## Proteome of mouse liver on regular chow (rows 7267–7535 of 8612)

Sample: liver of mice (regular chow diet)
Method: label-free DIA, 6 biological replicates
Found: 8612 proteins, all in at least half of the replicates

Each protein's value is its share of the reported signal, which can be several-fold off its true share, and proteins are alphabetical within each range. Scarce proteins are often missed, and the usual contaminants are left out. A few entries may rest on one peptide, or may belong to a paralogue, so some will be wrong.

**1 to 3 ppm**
symbol,description
Actmap,Actin maturation protease
Actr6,Actin-related protein 6
Aebp1,Adipocyte enhancer-binding protein 1
Agpat4,1-acyl-sn-glycerol-3-phosphate acyltransferase delta
Agtpbp1,Cytosolic carboxypeptidase 1
Akap11,A kinase (PRKA) anchor protein 11
Albfm1,Albumin superfamily member 1
Angptl2,Angiopoietin-related protein 2
Arhgap23,Rho GTPase-activating protein 23
Arsg,Arylsulfatase G
Asap3,"Arf-GAP with SH3 domain, ANK repeat and PH domain-containing protein 3"
Aspn,Asporin
Asxl2,Putative Polycomb group protein ASXL2
Atg4a,Cysteine protease ATG4A
Atg4d,Cysteine protease ATG4D
Atp11a,Phospholipid-transporting ATPase IH
Azi2,5-azacytidine-induced protein 2
B3galnt2,"UDP-GalNAc:beta-1,3-N-acetylgalactosaminyltransferase 2"
Baz1a,Bromodomain adjacent to zinc finger domain protein 1A
Bcl2l2,Bcl-2-like protein 2
Bcl3,B-cell lymphoma 3 protein homolog
Bhlhe40,Class E basic helix-loop-helix protein 40
Btbd2,BTB (POZ) domain containing 2
Btnl9,Butyrophilin-like protein 9
Cacul1,CDK2-associated and cullin domain-containing protein 1
Cadps2,Calcium-dependent secretion activator 2
Cbx4,E3 SUMO-protein ligase CBX4
Ccdc88b,Coiled-coil domain-containing protein 88B
Cdc14b,Dual specificity protein phosphatase CDC14B
Cdk8,Cyclin-dependent kinase 8
Cers6,Ceramide synthase 6
Clec12a,C-type lectin domain family 12 member A
Clip2,CAP-Gly domain-containing linker protein 2
Clk4,Dual specificity protein kinase CLK4
Cln3,Battenin
Cnksr3,Connector enhancer of kinase suppressor of ras 3
Cnot6,CCR4-NOT transcription complex subunit 6
Cnrip1,CB1 cannabinoid receptor-interacting protein 1
Col13a1,Collagen alpha-1(XIII) chain
Col8a1,Collagen alpha-1(VIII) chain
Crtc3,CREB-regulated transcription coactivator 3
Cst6,Cystatin E/M
Cyp4f16,Cytochrome P450 CYP4F16
Cyp4f17,"Cytochrome P450, family 4, subfamily f, polypeptide 17"
Ddx55,ATP-dependent RNA helicase DDX55
Dennd5a,DENN domain-containing protein 5A
Depdc5,GATOR1 complex protein DEPDC5
Dhdds,Dehydrodolichyl diphosphate synthase complex subunit Dhdds
Dhx34,Probable ATP-dependent RNA helicase DHX34
Dynlt1,Dynein light chain Tctex-type 1
Eif2ak4,eIF-2-alpha kinase GCN2
Exoc3l1,Exocyst complex component 3-like protein
Exph5,Exophilin-5
Ext1,Exostosin-1
Eya3,Protein phosphatase EYA3
Fgd2,"FYVE, RhoGEF and PH domain-containing protein 2"
Filip1l,Filamin A-interacting protein 1-like
Fitm1,Fat storage-inducing transmembrane protein 1
Foxo1,Forkhead box protein O1
Furin,Furin
Gemin6,Gem-associated protein 6
Ggps1,Geranylgeranyl pyrophosphate synthase
Gm10033,Predicted gene 10033
Golm2,Protein GOLM2
Gpc6,Glypican-6
Gps2,G protein pathway suppressor 2
Gsdme,Gasdermin-E
Gse1,Genetic suppressor element 1
Gulp1,PTB domain-containing engulfment adapter protein 1
H2-DMa,"Class II histocompatibility antigen, M alpha chain"
Haus8,HAUS augmin-like complex subunit 8
Hcfc2,Host cell factor 2
Heca,"Hdc homolog, cell cycle regulator"
Heg1,Protein HEG homolog 1
Hps6,BLOC-2 complex member HPS6
Hycc1,Hyccin
Ice1,Little elongation complex subunit 1
Ids,Iduronate 2-sulfatase
Idua,Alpha-L-iduronidase
Ighv1-9,Immunoglobulin heavy variable V1-9
Ighv5-9-1,Immunoglobulin heavy variable 5-9-1
Igkv3-5,Immunoglobulin kappa chain variable 3-5
Igsf11,Immunoglobulin superfamily member 11
Inhbe,Inhibin beta E chain
Ino80b,INO80 complex subunit B
Ino80c,INO80 complex subunit C
Irak3,Interleukin-1 receptor-associated kinase 3
Itgb1bp1,Integrin beta-1-binding protein 1
Itm2c,Integral membrane protein 2C
Jcad,Junctional cadherin 5-associated protein
Katna1,Katanin p60 ATPase-containing subunit A1
Kcnk5,Potassium channel TASK2
Kctd20,BTB/POZ domain-containing protein KCTD20
Kctd6,BTB/POZ domain-containing protein KCTD6
Kctd9,BTB/POZ domain-containing protein KCTD9
Kdm3a,Lysine-specific demethylase 3A
Klf13,Krueppel-like factor 13
Loxl4,Lysyl oxidase homolog 4
Lrp4,Low-density lipoprotein receptor-related protein 4
Lrrc25,Leucine-rich repeat-containing protein 25
Lrrc28,Leucine-rich repeat-containing protein 28
Lsm10,U7 snRNA-associated Sm-like protein LSm10
Lzts3,Leucine zipper putative tumor suppressor 3
Manea,"Glycoprotein endo-alpha-1,2-mannosidase"
Map3k3,Mitogen-activated protein kinase kinase kinase 3
Marveld2,MARVEL domain-containing protein 2
Maz,Myc-associated zinc finger protein
Mcoln1,Mucolipin-1
Med26,Mediator of RNA polymerase II transcription subunit 26
Men1,Menin
Mrap,Melanocortin-2 receptor accessory protein
Nab1,NGFI-A-binding protein 1
Nab2,NGFI-A-binding protein 2
Naip2,Baculoviral IAP repeat-containing protein 1b
Nek1,Serine/threonine-protein kinase Nek1
Nhlrc1,E3 ubiquitin-protein ligase NHLRC1
Nphp3,Nephrocystin-3
Nr1d1,Nuclear receptor subfamily 1 group D member 1
Nr1i2,Nuclear receptor subfamily 1 group I member 2
Nsmaf,Protein FAN
Nudt13,"NAD(P)H pyrophosphatase NUDT13, mitochondrial"
Nudt22,Uridine diphosphate glucose pyrophosphatase NUDT22
Obp2a,Odorant-binding protein 2a
Odf2,Outer dense fiber protein 2
Ormdl2,ORM1-like protein 2
Otub2,Ubiquitin thioesterase OTUB2
Pacc1,Proton-activated chloride channel
Pam,Peptidyl-glycine alpha-amidating monooxygenase
Pard3b,Partitioning defective 3 homolog B
Pcp4l1,Purkinje cell protein 4-like protein 1
Pdrg1,p53 and DNA damage-regulated protein 1
Per2,Period circadian protein homolog 2
Phf14,PHD finger protein 14
Pilra,Paired immunoglobulin-like type 2 receptor alpha
Pitpnm1,Membrane-associated phosphatidylinositol transfer protein 1
Plekhh3,Pleckstrin homology domain-containing family H member 3
Plxna1,Plexin-A1
Pm20d2,Xaa-Arg dipeptidase
Pnisr,Arginine/serine-rich protein PNISR
Pola2,DNA polymerase alpha subunit B
Polr3b,DNA-directed RNA polymerase III subunit RPC2
Ppp2r3a,3222402P14Rik protein
Prelid3b,PRELI domain containing protein 3B
Prg4,Proteoglycan 4
Prim2,DNA primase large subunit
Prkar2b,cAMP-dependent protein kinase type II-beta regulatory subunit
Prkrip1,PRKR-interacting protein 1
Procr,Endothelial protein C receptor
Ptdss2,Phosphatidylserine synthase 2
Ptrh1,Probable peptidyl-tRNA hydrolase
Q9CWB7,Glutaredoxin-like protein C5orf63 homolog
Rab8b,Ras-related protein Rab-8B
Reck,Reversion-inducing cysteine-rich protein with Kazal motifs
Rgl1,Ral guanine nucleotide dissociation stimulator-like 1
Rilpl1,RILP-like protein 1
Rin2,Ras and Rab interactor 2
Rnaseh2b,Ribonuclease H2 subunit B
Rnd3,Rho-related GTP-binding protein RhoE
Rnf10,E3 ubiquitin-protein ligase RNF10
Rnf11,RING finger protein 11
Rnf130,E3 ubiquitin-protein ligase RNF130
Robo1,Roundabout homolog 1
Rpap2,Putative RNA polymerase II subunit B1 CTD phosphatase Rpap2
Rrn3,RNA polymerase I-specific transcription initiation factor RRN3
Sec31b,Protein transport protein Sec31B
Senp7,Sentrin-specific protease 7
Sesn2,Sestrin-2
Sfr1,Swi5-dependent recombination DNA repair protein 1 homolog
Sgce,Epsilon-sarcoglycan
Sh2d4a,SH2 domain-containing protein 4A
Sharpin,Sharpin
Shprh,E3 ubiquitin-protein ligase SHPRH
Slc25a35,Solute carrier family 25 member 35
Slc26a11,Sodium-independent sulfate anion transporter
Slc35g1,Solute carrier family 35 member G1
Smc4,Structural maintenance of chromosomes protein 4
Smc5,Structural maintenance of chromosomes protein 5
Snx19,Sorting nexin-19
Spen,Msx2-interacting protein
Spint2,Kunitz-type protease inhibitor 2
Srebf2,Sterol regulatory element-binding protein 2
Srp54c,Signal recognition particle 54 kDa protein
Ssbp3,Single-stranded DNA-binding protein 3
Stk35,Serine/threonine-protein kinase 35
Suds3,Sin3 histone deacetylase corepressor complex component SDS3
Tab2,TGF-beta-activated kinase 1 and MAP3K7-binding protein 2
Tada3,Transcriptional adapter 3
Taf11,Transcription initiation factor TFIID subunit 11
Taf12,Transcription initiation factor TFIID subunit 12
Tbc1d16,"TBC1 domain family, member 16"
Tbc1d7,TBC1 domain family member 7
Tecpr1,Tectonin beta-propeller repeat-containing protein 1
Tent2,Poly(A) RNA polymerase GLD2
Tgfbr3,Transforming growth factor beta receptor type 3
Tia1,Cytotoxic granule associated RNA binding protein TIA1
Ticam1,TIR domain-containing adapter molecule 1
Tinf2,TERF1-interacting nuclear factor 2
Tlk2,Serine/threonine-protein kinase tousled-like 2
Tmem120b,Transmembrane protein 120B
Tmem248,Transmembrane protein 248
Tnk2,Activated CDC42 kinase 1
Tor4a,Torsin-4A
Trak1,Trafficking kinesin-binding protein 1
Trim11,E3 ubiquitin-protein ligase TRIM11
Trio,Triple functional domain protein
Trub2,"Pseudouridylate synthase TRUB2, mitochondrial"
Tsc22d1,TSC22 domain family protein 1
Tspan8,Tetraspanin-8
Tubb2b,Tubulin beta-2B chain
Ubash3b,Ubiquitin-associated and SH3 domain-containing protein B
Usp18,Ubl carboxyl-terminal hydrolase 18
Vezf1,Vascular endothelial zinc finger 1
Zcchc17,Zinc finger CCHC domain-containing protein 17
Zcrb1,Zinc finger CCHC-type and RNA-binding motif-containing protein 1
Zfc3h1,"Zinc finger, C3H1-type containing"
Zkscan1,Zinc finger protein with KRAB and SCAN domains 1
Zmym4,Zinc finger MYM-type protein 4
Znf865,Zinc finger protein 865

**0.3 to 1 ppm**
gene name,name
Abcc1,Multidrug resistance-associated protein 1
Arhgef19,Rho guanine nucleotide exchange factor 19
Atp5mc1,"ATP synthase F(0) complex subunit C1, mitochondrial"
B3glct,"Beta-1,3-glucosyltransferase"
Bptf,Bromodomain PHD finger transcription factor
Ccdc117,Coiled-coil domain-containing protein 117
Ccdc126,Coiled-coil domain-containing protein 126
Cdcp1,CUB domain-containing protein 1
Cep350,Centrosome-associated protein 350
Cped1,Cadherin-like and PC-esterase domain containing 1
Defa20,Alpha-defensin 20
Dync2i2,Cytoplasmic dynein 2 intermediate chain 2
Egfl7,Epidermal growth factor-like protein 7
Extl3,Exostosin-like 3
Fam13a,Protein FAM13A
Glt8d1,Glycosyltransferase 8 domain-containing protein 1
Gpbp1,Vasculin
Hmbox1,Homeobox-containing protein 1
Hsf1,Heat shock factor protein 1
Ighv10-3,Immunoglobulin heavy variable V10-3
Jam2,Junctional adhesion molecule B
Kbtbd2,Kelch repeat and BTB domain-containing protein 2
Limk2,LIM domain kinase 2
Med11,Mediator of RNA polymerase II transcription subunit 11
Micall2,MICAL-like protein 2
Mmp14,Matrix metalloproteinase-14
Ndfip2,NEDD4 family-interacting protein 2
Oas3,2'-5'-oligoadenylate synthase 3
Pak1,Serine/threonine-protein kinase PAK 1
Pde3a,"cGMP-inhibited 3',5'-cyclic phosphodiesterase 3A"
Pdlim3,PDZ and LIM domain protein 3
Rffl,E3 ubiquitin-protein ligase rififylin
Rgs9,Regulator of G-protein signaling 9
Rsrp1,Arginine/serine-rich protein 1
Sgk3,Serine/threonine-protein kinase Sgk3
Sh3bp5,SH3 domain-binding protein 5
Slc25a48,Solute carrier family 25 member 48
Sppl2b,Signal peptide peptidase-like 2B
Spryd3,SPRY domain containing 3
Stau2,Double-stranded RNA-binding protein Staufen homolog 2
Surf2,Surfeit locus protein 2
Tatdn3,Putative deoxyribonuclease TATDN3
Tfdp1,Transcription factor Dp-1
Trmt44,Probable tRNA (uracil-O(2)-)-methyltransferase
Ttf1,Transcription termination factor 1
Ube2s,Ubiquitin-conjugating enzyme E2 S
Uck2,Uridine-cytidine kinase 2
Uimc1,BRCA1-A complex subunit RAP80
Zbtb11,Zinc finger and BTB domain-containing protein 11
Zgpat,Zinc finger CCCH-type with G patch domain-containing protein
Znf385b,Zinc finger protein 385B